Homo sapiens GLI1 – Zinc finger protein GLI1

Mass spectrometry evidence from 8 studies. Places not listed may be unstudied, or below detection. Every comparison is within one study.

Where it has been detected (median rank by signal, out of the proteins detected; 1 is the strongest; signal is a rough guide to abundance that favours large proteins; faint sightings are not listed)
- iPSC-derived neural stem cells; no. 1000 of 1500 (1 study)
- iPSC-derived neural stem cells (Homo sapiens with Zika virus); no. 1000 of 1500 (1 study)
- Merkel cell carcinoma xenograft tumor (Homo sapiens with Mus musculus); no. 3300 of 11000 (1 study)
- iPSC-derived cardiomyocytes; no. 3600 of 6000 (1 study)
- LPS141 cells; no. 3900 of 6600 (1 study)

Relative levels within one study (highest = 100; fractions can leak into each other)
- LPS141 cells 100, NCI-H2030 cells 11

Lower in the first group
- day 7 of neuronal induction vs undifferentiated iPSCs [human iPSC-derived cells carrying doxycycline-inducible NGN2, cultured feeder-free]: quantified only in iPSC (n=3)
- day 14 of neuronal induction vs undifferentiated iPSCs [human iPSC-derived cells carrying doxycycline-inducible NGN2, cultured feeder-free]: quantified only in iPSC (n=3)
- day 3 of neuronal differentiation vs undifferentiated iPSCs [human KOLF2.1J iPSCs differentiated into neurons in culture]: quantified only in day 0 (n=5)

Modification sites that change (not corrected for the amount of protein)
- S640 phosphorylation (P08151): 10% serum (10 min) vs untreated [human cardiac myocytes (HCM) in culture]: 2.6× higher (n=4)
- S640 phosphorylation (P08151): 10% serum (10 min) vs untreated [human HaCaT cells]: 45× higher (n=4)
- S640 phosphorylation (P08151): glucagon vs vehicle [human hepatocellular carcinoma cells, phosphopeptide-enriched]: 4.4× higher (n=4)